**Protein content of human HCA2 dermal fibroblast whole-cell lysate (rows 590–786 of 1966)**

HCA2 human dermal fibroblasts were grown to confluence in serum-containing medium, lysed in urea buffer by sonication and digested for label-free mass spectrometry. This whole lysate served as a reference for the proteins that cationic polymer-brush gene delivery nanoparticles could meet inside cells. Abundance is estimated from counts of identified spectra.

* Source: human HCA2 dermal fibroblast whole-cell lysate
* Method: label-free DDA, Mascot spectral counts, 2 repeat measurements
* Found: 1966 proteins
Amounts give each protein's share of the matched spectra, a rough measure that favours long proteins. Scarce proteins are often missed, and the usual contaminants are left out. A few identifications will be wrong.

RPS3 (Small ribosomal subunit protein uS3): 0.043%; SQOR (Sulfide:quinone oxidoreductase, mitochondrial): 0.043%; FAM120A (Constitutive coactivator of PPAR-gamma-like protein 1): 0.042%; EPB41L2 (Band 4.1-like protein 2): 0.042%; ATP2B4 (Plasma membrane calcium-transporting ATPase 4): 0.042%; DDX39B (Spliceosome RNA helicase DDX39B): 0.042%; NUP62 (Nuclear pore glycoprotein p62): 0.042%; DNAJB1 (DnaJ homolog subfamily B member 1): 0.041%; MPRIP (Myosin phosphatase Rho-interacting protein): 0.041%; DDAH1 (N(G),N(G)-dimethylarginine dimethylaminohydrolase 1): 0.041%; ITGA5 (Integrin alpha-5): 0.041%; RPS21 (Small ribosomal subunit protein eS21): 0.041%; ATP5PO (ATP synthase peripheral stalk subunit OSCP, mitochondrial): 0.041%; ACAA1 (3-ketoacyl-CoA thiolase, peroxisomal): 0.041%; HGS (Hepatocyte growth factor-regulated tyrosine kinase substrate): 0.041%; PPP3CA (Protein phosphatase 3 catalytic subunit alpha): 0.041%; HEBP1 (Heme-binding protein 1): 0.041%; TPM3 (Tropomyosin alpha-3 chain): 0.041%; UPF1 (Regulator of nonsense transcripts 1): 0.041%; TMSB4X (Thymosin beta-4): 0.041%; CSRP1 (Cysteine and glycine-rich protein 1): 0.041%; H1-2 (Histone H1.2): 0.041%; RPL13 (Large ribosomal subunit protein eL13): 0.041%.
GART (Trifunctional purine biosynthetic protein adenosine-3): 0.041%; CDC37 (Hsp90 co-chaperone Cdc37): 0.041%; FXR1 (RNA-binding protein FXR1): 0.041%; DYNC1LI1 (Cytoplasmic dynein 1 light intermediate chain 1): 0.041%; CEMIP (Cell migration-inducing and hyaluronan-binding protein): 0.041%; ADK (Adenosine kinase): 0.041%; COLGALT1 (Procollagen galactosyltransferase 1): 0.041%; GRHPR (Glyoxylate reductase/hydroxypyruvate reductase): 0.041%; PSMD6 (26S proteasome non-ATPase regulatory subunit 6): 0.041%; ACTR1A (Alpha-centractin): 0.041%; SF3B2 (Splicing factor 3B subunit 2): 0.04%; NNT (NAD(P) transhydrogenase, mitochondrial): 0.04%; DBN1 (Drebrin): 0.04%; CD44 (CD44 antigen): 0.04%; FLII (Protein flightless-1 homolog): 0.04%; GFPT1 (Glutamine--fructose-6-phosphate aminotransferase [isomerizing] 1): 0.04%; PSMD1 (26S proteasome non-ATPase regulatory subunit 1): 0.04%; FBLN2 (Fibulin-2): 0.04%; GBE1 (1,4-alpha-glucan-branching enzyme): 0.04%; RARS1 (Arginine--tRNA ligase, cytoplasmic): 0.04%; CAPN1 (Calpain-1 catalytic subunit): 0.04%; RTN4 (Reticulon-4): 0.04%; TPM1 (Tropomyosin alpha-1 chain): 0.039%.
PALLD (Palladin): 0.039%; NCK1 (SH2/SH3 adapter protein NCK1): 0.039%; MRPL12 (Large ribosomal subunit protein bL12m): 0.039%; ITGAV (Integrin alpha-V): 0.039%; LUZP1 (Leucine zipper protein 1): 0.039%; HPRT1 (Hypoxanthine-guanine phosphoribosyltransferase): 0.039%; FHL2 (Four and a half LIM domains protein 2): 0.039%; DNAJB11 (DnaJ homolog subfamily B member 11): 0.039%; NPC2 (NPC intracellular cholesterol transporter 2): 0.039%; VPS4B (Vacuolar protein sorting-associated protein 4B): 0.039%; PDLIM5 (PDZ and LIM domain protein 5): 0.039%; ATP5F1C (ATP synthase F(1) complex subunit gamma, mitochondrial): 0.039%; RANBP1 (Ran-specific GTPase-activating protein): 0.039%; RPS18 (Small ribosomal subunit protein uS13): 0.039%; PEA15 (Astrocytic phosphoprotein PEA-15): 0.039%; IKBIP (Inhibitor of nuclear factor kappa-B kinase-interacting protein): 0.039%; PDHA1 (Pyruvate dehydrogenase E1 component subunit alpha, somatic form, mitochondrial): 0.039%; PHB2 (Prohibitin-2): 0.039%; PGM2 (Phosphopentomutase): 0.039%; GLO1 (Lactoylglutathione lyase): 0.039%; CYCS (Cytochrome c): 0.039%; GLRX3 (Glutaredoxin-3): 0.039%; EHD3 (EH domain-containing protein 3): 0.039%.
RPL9 (Large ribosomal subunit protein uL6): 0.039%; ABCF1 (ATP-binding cassette sub-family F member 1): 0.039%; ARPC1B (Actin-related protein 2/3 complex subunit 1B): 0.039%; NDUFS3 (NADH dehydrogenase [ubiquinone] iron-sulfur protein 3, mitochondrial): 0.039%; ERO1A (ERO1-like protein alpha): 0.038%; LMAN1 (Protein ERGIC-53): 0.038%; PLOD1 (Procollagen-lysine,2-oxoglutarate 5-dioxygenase 1): 0.038%; RHOA (Transforming protein RhoA): 0.038%; DNM2 (Dynamin-2): 0.038%; CTNNA1 (Catenin alpha-1): 0.038%; SF3A1 (Splicing factor 3A subunit 1): 0.038%; RCN1 (Reticulocalbin-1): 0.038%; PSMD3 (26S proteasome non-ATPase regulatory subunit 3): 0.038%; PFKP (ATP-dependent 6-phosphofructokinase, platelet type): 0.038%; ATXN2L (Ataxin-2-like protein): 0.037%; NDUFV2 (NADH dehydrogenase [ubiquinone] flavoprotein 2, mitochondrial): 0.037%; PRDX4 (Peroxiredoxin-4): 0.037%; CETN2 (Centrin-2): 0.037%; ETHE1 (Persulfide dioxygenase ETHE1, mitochondrial): 0.037%; HNRNPAB (Heterogeneous nuclear ribonucleoprotein A/B): 0.037%; TLN2 (Talin-2): 0.037%; HINT1 (Adenosine 5'-monophosphoramidase HINT1): 0.037%; CSTF2 (Cleavage stimulation factor subunit 2): 0.037%.
LAMB1 (Laminin subunit beta-1): 0.037%; THOP1 (Thimet oligopeptidase): 0.037%; NUDT5 (ADP-sugar pyrophosphatase): 0.037%; CSRP2 (Cysteine and glycine-rich protein 2): 0.037%; STAM (Signal transducing adapter molecule 1): 0.037%; CTSA (Lysosomal protective protein): 0.037%; CHORDC1 (Cysteine and histidine-rich domain-containing protein 1): 0.037%; CLINT1 (Clathrin interactor 1): 0.037%; GLB1 (Beta-galactosidase): 0.036%; RPL17 (Large ribosomal subunit protein uL22): 0.036%; MYG1 (MYG1 exonuclease): 0.036%; TOM1L2 (TOM1-like protein 2): 0.036%; MAVS (Mitochondrial antiviral-signaling protein): 0.036%; LRRC59 (Leucine-rich repeat-containing protein 59): 0.036%; RPL10 (Large ribosomal subunit protein uL16): 0.036%; RECQL (ATP-dependent DNA helicase Q1): 0.036%; EIF2S3 (Eukaryotic translation initiation factor 2 subunit 3): 0.036%; RPS11 (Small ribosomal subunit protein uS17): 0.036%; P3H1 (Prolyl 3-hydroxylase 1): 0.036%; TNS3 (Tensin-3): 0.036%; LRRFIP1 (Leucine-rich repeat flightless-interacting protein 1): 0.036%; PRMT1 (Protein arginine N-methyltransferase 1): 0.036%; DNM1L (Dynamin-1-like protein): 0.036%.
PSMD11 (26S proteasome non-ATPase regulatory subunit 11): 0.036%; CYB5R3 (NADH-cytochrome b5 reductase 3): 0.036%; NRP1 (Neuropilin-1): 0.035%; CDC5L (Cell division cycle 5-like protein): 0.035%; PAFAH1B1 (Platelet-activating factor acetylhydrolase IB subunit beta): 0.035%; FAHD2A (Oxaloacetate tautomerase FAHD2A, mitochondrial): 0.035%; TXLNA (Alpha-taxilin): 0.035%; CCDC6 (Coiled-coil domain-containing protein 6): 0.034%; SWAP70 (Switch-associated protein 70): 0.034%; SH3GLB2 (Endophilin-B2): 0.034%; ADGRE5 (Adhesion G protein-coupled receptor E5): 0.034%; SF1 (Splicing factor 1): 0.034%; PYM1 (Partner of Y14 and mago): 0.034%; DUSP3 (Dual specificity protein phosphatase 3): 0.034%; TWF1 (Twinfilin-1): 0.034%; TGFB1I1 (Transforming growth factor beta-1-induced transcript 1 protein): 0.034%; UBE2V1 (Ubiquitin-conjugating enzyme E2 variant 1): 0.034%; ESD (S-formylglutathione hydrolase): 0.034%; SNRPD2 (Small nuclear ribonucleoprotein Sm D2): 0.034%; ELOB (Elongin-B): 0.034%; RPS25 (Small ribosomal subunit protein eS25): 0.034%; MTPN (Myotrophin): 0.034%; RPS28 (Small ribosomal subunit protein eS28): 0.034%.
RBM39 (RNA-binding protein 39): 0.034%; EPS15L1 (Epidermal growth factor receptor substrate 15-like 1): 0.034%; CTBP2 (C-terminal-binding protein 2): 0.034%; S100A13 (Protein S100-A13): 0.034%; UBE2I (SUMO-conjugating enzyme UBC9): 0.034%; RPS13 (Small ribosomal subunit protein uS15): 0.034%; UQCRFS1 (Cytochrome b-c1 complex subunit Rieske, mitochondrial): 0.034%; ALYREF (THO complex subunit 4): 0.034%; OLA1 (Obg-like ATPase 1): 0.034%; C3 (Complement C3): 0.034%; CAMK2D (Calcium/calmodulin-dependent protein kinase type II subunit delta): 0.034%; SNRPA1 (U2 small nuclear ribonucleoprotein A'): 0.034%; SEC24D (Protein transport protein Sec24D): 0.034%; NQO1 (NAD(P)H dehydrogenase [quinone] 1): 0.034%; DARS1 (Aspartate--tRNA ligase, cytoplasmic): 0.034%; MTDH (Protein LYRIC): 0.034%; FLOT2 (Flotillin-2): 0.034%; XPNPEP1 (Xaa-Pro aminopeptidase 1): 0.034%; EIF4A3 (Eukaryotic initiation factor 4A-III): 0.033%; RPL10A (Large ribosomal subunit protein uL1): 0.033%; ASPH (Aspartyl/asparaginyl beta-hydroxylase): 0.033%; LONP1 (Lon protease homolog, mitochondrial): 0.033%; SRSF1 (Serine/arginine-rich splicing factor 1): 0.033%.
MACROH2A1 (Core histone macro-H2A.1): 0.033%; USP9X (Ubiquitin carboxyl-terminal hydrolase 9X): 0.033%; RPS27A (Ubiquitin-ribosomal protein eS31 fusion protein): 0.033%; CRKL (Crk-like protein): 0.032%; PNPO (Pyridoxine-5'-phosphate oxidase): 0.032%; CASP1 (Caspase-1): 0.032%; PABPC4 (Polyadenylate-binding protein 4): 0.032%; PDIA5 (Protein disulfide-isomerase A5): 0.032%; PDAP1 (28 kDa heat- and acid-stable phosphoprotein): 0.032%; ALDOC (Fructose-bisphosphate aldolase C): 0.032%; CYB5R2 (NADH-cytochrome b5 reductase 2): 0.032%; STMN1 (Stathmin): 0.032%; SNRNP70 (U1 small nuclear ribonucleoprotein 70 kDa): 0.032%; TALDO1 (Transaldolase): 0.032%; PAFAH1B2 (Platelet-activating factor acetylhydrolase IB subunit alpha2): 0.032%; LZIC (Protein LZIC): 0.032%; UFM1 (Ubiquitin-fold modifier 1): 0.032%; RPL21 (Large ribosomal subunit protein eL21): 0.032%; PFN2 (Profilin-2): 0.032%; DNAJC8 (DnaJ homolog subfamily C member 8): 0.032%; LANCL1 (Glutathione S-transferase LANCL1): 0.032%; PDCD5 (Programmed cell death protein 5): 0.032%; NDUFS6 (NADH dehydrogenase [ubiquinone] iron-sulfur protein 6, mitochondrial): 0.032%.
NUP214 (Nuclear pore complex protein Nup214): 0.032%; SGTA (Small glutamine-rich tetratricopeptide repeat-containing protein alpha): 0.032%; SEC13 (Protein SEC13 homolog): 0.032%; PLBD2 (Putative phospholipase B-like 2): 0.032%; SPART (Spartin): 0.032%; PPIF (Peptidyl-prolyl cis-trans isomerase F, mitochondrial): 0.032%; LRPAP1 (Alpha-2-macroglobulin receptor-associated protein): 0.032%; SH3BGRL3 (SH3 domain-binding glutamic acid-rich-like protein 3): 0.032%; RND3 (Rho-related GTP-binding protein RhoE): 0.032%; RAP1A (Ras-related protein Rap-1A): 0.032%; RPL36 (Large ribosomal subunit protein eL36): 0.032%; BANF1 (Barrier-to-autointegration factor): 0.032%; FAM98B (Protein FAM98B): 0.032%.